== Pseudomonas aeruginosa PA2393, Probable dipeptidase ==

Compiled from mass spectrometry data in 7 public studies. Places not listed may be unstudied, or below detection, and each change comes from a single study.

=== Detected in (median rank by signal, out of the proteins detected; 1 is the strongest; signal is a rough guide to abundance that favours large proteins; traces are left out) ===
cultured cells; #1400 of 2600 (7 studies, 59 to 2000)
intracellular in epithelial cells (Pseudomonas aeruginosa with Homo sapiens); #1800 of 4200 (1 study)
cultured cells (Pseudomonas aeruginosa with Pseudomonas phage phiKZ); #2100 of 3300 (1 study)